CDK7 Cyclin-dependent kinase 7, Homo sapiens [P50613] (entries 1 to 227 of 455)

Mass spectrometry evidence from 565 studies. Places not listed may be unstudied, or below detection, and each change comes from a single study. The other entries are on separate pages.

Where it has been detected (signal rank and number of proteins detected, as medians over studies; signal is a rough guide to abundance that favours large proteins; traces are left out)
- colon cancer cells  no. 260 of 6100 (1 study)
- cardiac organoids  no. 690 of 6600 (1 study)
- osteosarcoma cells  no. 1300 of 7100 (1 study)
- gastric cancer cell lines  no. 1600 of 7500 (1 study)
- bone marrow mesenchymal stem cells  no. 1300 of 4400 (2 studies, 830 to 1800)
- giant cell tumor of bone cells  no. 1700 of 7000 (1 study)
- SNU-C5 cells (Homo sapiens with Escherichia coli)  no. 2000 of 9100 (1 study)
- A375R cells  no. 1600 of 5600 (1 study)
- SCaBER cells  no. 1600 of 5400 (1 study)
- TIG-3 cells  no. 1800 of 6700 (1 study)
- SNU-C5 cells  no. 2000 of 8000 (1 study)
- tumor pericytes  no. 1600 of 5600 (1 study)
- MDA-MB-231-LM2 cells  no. 1700 of 5600 (1 study)
- osteoblasts  no. 1900 of 7100 (1 study)
- EA.hy926 cells  no. 2100 of 7900 (2 studies, 1500 to 2700)
- SNU-423 cells  no. 1900 of 6600 (1 study)
- testis  no. 1800 of 5700 (1 study)
- trophectoderm-like cells  no. 2200 of 8600 (1 study)
- 1BR3-hTERT cells  no. 2000 of 7400 (1 study)
- 2-cell embryo  no. 1900 of 6100 (1 study)
- Flp-In T-REx 293 cells  no. 2200 of 8300 (1 study)
- NCI-H1568 cells  no. 2100 of 7200 (1 study)
- A549 cells (Homo sapiens with Influenza B virus)  no. 1800 of 5300 (1 study)
- cultured cancer cells  no. 2300 of 8300 (1 study)
- A549-ACE2 cells  no. 2100 of 6300 (1 study)
- A2780 cells  no. 2300 of 7300 (3 studies, 2100 to 2300)
- blastocyst  no. 2000 of 5800 (1 study)
- GP2d cells  no. 2100 of 6200 (1 study)
- OE33 cells  no. 1800 of 4600 (2 studies, 1800 to 1900)
- pancreatic cancer cells  no. 2100 of 6300 (3 studies, 790 to 2600)
- HEK293A cells  no. 1800 of 4400 (1 study)
- A549-ACE2 cells (Homo sapiens with Severe acute respiratory syndrome coronavirus 2)  no. 2200 of 6300 (1 study)
- Hep3B2.1-7 cells  no. 2200 of 6600 (1 study)
- DLD-1 cells  no. 2400 of 7800 (4 studies, 1300 to 4100)
- placenta barrier model  no. 2300 of 7200 (1 study)
- iPSC-derived dopaminergic neurons  no. 2600 of 8800 (1 study)
- NIH:OVCAR-3 cells  no. 2000 of 4900 (1 study)
- ES-2 cells  no. 2000 of 4800 (1 study)
- IMR-90 cells  no. 2400 of 7500 (1 study)
- memory T cells  no. 2100 of 5500 (1 study)
- mammary epithelial and breast cancer cell lines  no. 1900 of 4300 (1 study)
- SCC61 cells  no. 1600 of 3300 (1 study)
- HAP1 cells  no. 2400 of 7100 (10 studies, middle half 2300 to 3000)
- DU145 cells  no. 2300 of 6200 (2 studies, 1700 to 2900)
- HCT-15 cells  no. 2100 of 5400 (1 study)
- SK-MEL-147 cells  no. 2600 of 8000 (1 study)
- hematopoietic stem cells  no. 1700 of 3500 (1 study)
- Caco-2 cells (Homo sapiens with Severe acute respiratory syndrome coronavirus 2)  no. 2300 of 5900 (2 studies, 2200 to 2400)
- hepatic stellate cells  no. 2400 of 6400 (1 study)
- melanoma  no. 2600 of 7400 (2 studies, 1900 to 3300)
- LM2 cells  no. 2600 of 7400 (1 study)
- Calu-3 cells (Homo sapiens with Severe acute respiratory syndrome coronavirus 2)  no. 2600 of 7400 (3 studies, 2400 to 3300)
- OECM-1 cells  no. 2500 of 6700 (1 study)
- SK-MEL-28 cells  no. 3200 of 11000 (1 study)
- Calu-3 cells  no. 2700 of 7400 (2 studies, 2300 to 3100)
- T47D cells  no. 2400 of 5700 (4 studies, 2200 to 3000)
- A549 cells (Homo sapiens with Influenza A virus)  no. 2900 of 8600 (3 studies, 2700 to 3300)
- Jurkat cells  no. 2500 of 6500 (13 studies, middle half 2300 to 3100)
- naive T cells  no. 2300 of 5400 (1 study)
- NCI-H1975 cells  no. 2800 of 7900 (1 study)
- cervical squamous cell carcinoma cells  no. 2500 of 6300 (1 study)
- MEG-01 cells  no. 2700 of 7300 (2 studies, 2500 to 3000)
- SUM159PT cells  no. 2400 of 5600 (5 studies, 2200 to 4200)
- SW1990 cells  no. 2700 of 7000 (1 study)
- A375 cells  no. 2500 of 6000 (12 studies, middle half 2100 to 3200)
- MIA PaCa-2 cells  no. 2500 of 6100 (8 studies, middle half 2500 to 2700)
- LS180 cells  no. 3400 of 11000 (1 study)
- SK-BR-3 cells  no. 2200 of 4400 (2 studies, 1700 to 2600)
- MCF10A cells  no. 2700 of 6800 (6 studies, 610 to 3700)
- MDA-MB-231 cells  no. 2400 of 5600 (23 studies, middle half 2200 to 2900)
- U2OS cells  no. 2700 of 6600 (13 studies, middle half 2400 to 2900)
- BLM cells  no. 2900 of 7700 (1 study)
- LNCaP AI cells  no. 2700 of 6700 (1 study)
- skin fibroblasts  no. 2500 of 5700 (3 studies, 1900 to 4700)
- BT-549 cells  no. 2500 of 5900 (4 studies, 2300 to 3900)
- BxPC-3 cells  no. 1900 of 3400 (2 studies, 1800 to 2100)
- SKOV3-IP1 cells  no. 2600 of 6300 (1 study)
- imBMEP-A cells  no. 2000 of 3500 (1 study)
- H4 neuroglioma cells  no. 1900 of 3500 (1 study)
- KYSE-270 cells  no. 3000 of 8300 (1 study)
- MOLM-13 cells  no. 2700 of 6600 (2 studies, 1600 to 3800)
- mobilized peripheral blood CD34+ cells  no. 3100 of 8300 (1 study)
- HT-1080 cells  no. 2800 of 6600 (4 studies, 2400 to 2800)
- NALM-6 cells  no. 3100 of 8100 (1 study)
- A1847 cells  no. 2300 of 4400 (1 study)
- LS1034 cells  no. 3000 of 7900 (1 study)
- K562 cells  no. 2700 of 6200 (18 studies, middle half 2300 to 2900)
- IGROV1 cells  no. 2500 of 5200 (1 study)
- HL-60 cells  no. 2500 of 5500 (4 studies, 1900 to 3400)
- liver sinusoidal endothelial cells  no. 2800 of 6800 (1 study)
- valve interstitial cells  no. 3000 of 7600 (1 study)
- A431/CCKBR cells  no. 2000 of 3500 (1 study)
- DAOY cells  no. 2700 of 5900 (2 studies, 1800 to 3500)
- SU.86.86 cells  no. 3100 of 7900 (1 study)
- skeletal muscle fibers  no. 2000 of 3200 (1 study)
- T-REx-293 cells  no. 2900 of 7100 (2 studies)
- Caco-2 cells  no. 2500 of 5200 (5 studies, 1700 to 3600)
- LPS141 cells  no. 3200 of 8200 (1 study)
- KM12 cells  no. 2600 of 5500 (2 studies, 2500 to 2700)
- Panc-1 cells  no. 2800 of 6600 (5 studies, 2100 to 4100)
- SCC13 cells  no. 2300 of 4400 (1 study)
- Kasumi-1 cells  no. 2300 of 4500 (3 studies, 2200 to 3400)
- T2 cells  no. 2400 of 4700 (1 study)
- leukemic stem/progenitor cells  no. 3100 of 7800 (1 study)
- SQ20B cells  no. 2000 of 3200 (1 study)
- T24 cells  no. 3100 of 7700 (2 studies, 2700 to 3500)
- iPSC-derived cardiomyocyte differentiation culture  no. 2400 of 4400 (1 study)
- patient-derived tumoroids  no. 2900 of 6600 (1 study)
- HUVEC  no. 3100 of 7500 (4 studies, 2800 to 4100)
- A431 cells  no. 3200 of 7900 (3 studies, 2500 to 3200)
- HCT116 cells  no. 2800 of 6000 (24 studies, middle half 2200 to 3400)
- OVSAHO cells  no. 2500 of 5000 (1 study)
- NCI-H929 cells  no. 3300 of 8500 (1 study)
- MCF-7 cells  no. 3100 of 7200 (15 studies, middle half 2700 to 3400)
- A-498 cells  no. 3100 of 7400 (1 study)
- SW480 cells  no. 3200 of 7400 (6 studies, 2600 to 4100)
- AsPC-1 cells  no. 3000 of 6700 (1 study)
- H1299 cells  no. 3100 of 7300 (3 studies, 1700 to 4100)
- HaCaT cells  no. 3400 of 8400 (3 studies, 2900 to 3400)
- cancer cell lines  no. 3000 of 6600 (1 study)
- neural progenitor cells  no. 3200 of 7300 (3 studies, 1600 to 3900)
- Ishikawa cells  no. 2700 of 5400 (2 studies, 1100 to 4400)
- SK-OV-3 cells  no. 2600 of 4900 (2 studies, 2100 to 3100)
- LM3 cells  no. 2700 of 5300 (1 study)
- OV81.2 cells  no. 3200 of 7200 (1 study)
- Mast97 cells  no. 3500 of 8700 (1 study)
- monocyte-derived mature dendritic cells (Homo sapiens with Human alphaherpesvirus 1)  no. 2300 of 3900 (1 study)
- embryonic stem cells  no. 3200 of 7200 (5 studies, 2100 to 3900)
- HEK293T cells  no. 3000 of 6400 (26 studies, middle half 2300 to 3500)
- lymphoma cell lines  no. 3600 of 9100 (1 study)
- liver metastasis  no. 3200 of 7000 (1 study)
- N/TERT-1 keratinocytes  no. 3200 of 6900 (1 study)
- MAST109 cells  no. 3600 of 8700 (1 study)
- MCF7 and T47D cells  no. 3300 of 7400 (1 study)
- colon organoids  no. 3300 of 7500 (1 study)
- MDA-MB-468 cells  no. 3100 of 6700 (3 studies, 2700 to 3500)
- hESC-derived organoids  no. 3200 of 7200 (1 study)
- MEL202 R625G-DEG cells  no. 3400 of 7900 (1 study)
- glioma stem cells  no. 3500 of 8500 (2 studies, 2300 to 4800)
- QH cells  no. 2300 of 3500 (1 study)
- iPSC-derived neurons  no. 3300 of 7500 (4 studies, 790 to 4400)
- RD cells  no. 3400 of 7700 (2 studies, 2900 to 3900)
- HMC3 cells  no. 3500 of 8100 (2 studies, 2300 to 4600)
- OMM2.3 cells  no. 2200 of 3300 (1 study)
- cultured breast cell line  no. 3200 of 6900 (1 study)
- T cells  no. 2600 of 4400 (3 studies, 2400 to 3200)
- H460 cells  no. 3200 of 6500 (1 study)
- mammary xenograft tumor (Homo sapiens with Mus musculus)  no. 3500 of 8100 (1 study)
- BT-474 cells  no. 3000 of 5800 (4 studies, 2800 to 3600)
- Merkel cell carcinoma xenograft tumor (Homo sapiens with Mus musculus)  no. 4000 of 11000 (1 study)
- pancreatic cancer cell lines  no. 2300 of 3500 (1 study)
- KM12SM cells  no. 3200 of 6700 (1 study)
- monocyte-derived mature dendritic cells  no. 2400 of 3800 (1 study)
- WM239A cells  no. 3300 of 7200 (1 study)
- LX-2 cells  no. 3400 of 7300 (2 studies, 3100 to 3600)
- 293T cells  no. 3400 of 7600 (1 study)
- RKO cells  no. 3100 of 5900 (7 studies, 1500 to 3900)
- JSQ-3 cells  no. 2300 of 3300 (1 study)
- OMM2.5 cells  no. 2300 of 3400 (1 study)
- iPSC-derived endothelial cells  no. 3300 of 6700 (1 study)
- 1321N1 cells  no. 4100 of 11000 (1 study)
- HaCaT cells (Homo sapiens with Human alphaherpesvirus 1)  no. 3000 of 5800 (1 study)
- U-87 MG cells  no. 3400 of 7400 (3 studies, 860 to 4100)
- bladder cancer cell lines  no. 2800 of 4900 (1 study)
- OVCAR-3 cells  no. 3700 of 8700 (2 studies, 3400 to 4100)
- ovarian clear cell carcinoma cells  no. 3100 of 6100 (1 study)
- JJN-3 cells  no. 3700 of 8400 (1 study)
- 293T cells (Homo sapiens with Severe acute respiratory syndrome coronavirus 2)  no. 3500 of 7600 (1 study)
- SaOS-2 cells  no. 3400 of 7000 (1 study)
- lung adenocarcinoma cells  no. 3400 of 7100 (2 studies, 3100 to 3800)
- Huh7 cells (Homo sapiens with Severe acute respiratory syndrome coronavirus 2)  no. 3500 of 7600 (1 study)
- SH-SY5Y cells  no. 3500 of 7500 (11 studies, middle half 2900 to 4000)
- Huh7 cells  no. 3500 of 7500 (8 studies, middle half 3400 to 3900)
- HLE-B3 cells  no. 2800 of 4600 (1 study)
- Panc 10.05 cells  no. 3000 of 5500 (1 study)
- CD4+ CAR-T cells  no. 2900 of 5100 (1 study)
- neural stem cells  no. 3800 of 8400 (2 studies, 3600 to 3900)
- HPAC cells  no. 3200 of 6100 (1 study)
- JeKo-1 cells  no. 3100 of 5500 (1 study)
- HEK293 cells  no. 3500 of 7100 (26 studies, middle half 2500 to 3800)
- HT-29 cells  no. 3800 of 8300 (4 studies, 2200 to 4200)
- fibroblasts (Homo sapiens with Human betaherpesvirus 5)  no. 3400 of 6900 (1 study)
- SW620 cells  no. 3400 of 6800 (3 studies, 3200 to 4200)
- KCNR cells  no. 3900 of 8700 (1 study)
- OCI-Ly1 cells  no. 3700 of 7900 (1 study)
- HepG2 cells  no. 3500 of 7200 (15 studies, middle half 3000 to 4000)
- colorectal cancer organoids  no. 3400 of 6400 (1 study)
- SiHa cells (Homo sapiens with Human papillomavirus type 16)  no. 2600 of 3900 (1 study)
- iPSC-derived cardiomyocytes  no. 3400 of 6400 (4 studies, 2400 to 4900)
- dermal lymphatic endothelial cells  no. 2900 of 4600 (1 study)
- bone marrow plasma cells  no. 3200 of 5900 (1 study)
- SW1463 cells  no. 3900 of 8600 (1 study)
- K029A cells  no. 3400 of 6600 (1 study)
- Huh7 cells (Homo sapiens with MERS coronavirus)  no. 3500 of 6900 (1 study)
- HMy2.C1R cells  no. 3700 of 7700 (1 study)
- hTERT RPE-1 cells  no. 3700 of 7800 (2 studies, 3300 to 4200)
- GAMG cells  no. 3500 of 7000 (2 studies, 3400 to 3600)
- ARPE-19 cells  no. 3900 of 8300 (1 study)
- AML cells  no. 3300 of 6000 (3 studies, 3100 to 3900)
- H441 cells  no. 3700 of 7700 (2 studies, 2600 to 4900)
- NB1 cells  no. 3900 of 8300 (2 studies, 3700 to 4100)
- induced pluripotent stem cells  no. 3700 of 7700 (13 studies, middle half 2500 to 4400)
- HUVEC-CS cells  no. 3300 of 5900 (1 study)
- PSN1 cells  no. 4000 of 8900 (1 study)
- monocyte-derived mature dendritic cells (Homo sapiens with Human alphaherpesvirus 2)  no. 2700 of 3800 (1 study)
- KM12C cells  no. 3500 of 6800 (1 study)
- MFM223 and MDA-MB-231 cells  no. 3600 of 6900 (1 study)
- OCI-AML3 cells  no. 2800 of 4300 (3 studies, 2700 to 3900)
- HFF-1 cells (Homo sapiens with Human betaherpesvirus 5)  no. 3100 of 5100 (1 study)
- NB4 cells  no. 3400 of 6000 (1 study)
- NT2-D1 cells  no. 3100 of 5000 (1 study)
- A549 cells (Homo sapiens with Severe acute respiratory syndrome coronavirus 2)  no. 3400 of 6000 (2 studies, 3200 to 3600)
- dermal microvascular endothelial cells  no. 3600 of 6700 (2 studies, 3500 to 3700)
- keratinocytes  no. 2800 of 4200 (1 study)
- brain microvascular endothelial cells  no. 3100 of 5100 (4 studies, 2300 to 3600)
- aortic endothelial cells  no. 4100 of 8600 (1 study)
- KURAMOCHI cells  no. 3100 of 5100 (1 study)
- synovial membrane  no. 3700 of 7000 (1 study)
- HCCLM3 cells  no. 3400 of 5800 (1 study)
- MV4-11 cells  no. 3600 of 6700 (5 studies, 2800 to 4100)
- OCI-AML2 cells  no. 2900 of 4400 (2 studies, 1700 to 4100)
- BeWo b30 cells  no. 2800 of 4000 (1 study)
- renal proximal tubular epithelial cells (Homo sapiens with BK polyomavirus)  no. 3800 of 7500 (1 study)
- endothelial colony forming cells  no. 4000 of 8300 (1 study)
- MM.1S cells  no. 3700 of 7100 (2 studies, 3600 to 3800)
- medulloblastoma  no. 4000 of 8200 (1 study)
- Huh7 cells (Homo sapiens with SARS coronavirus)  no. 3600 of 6500 (1 study)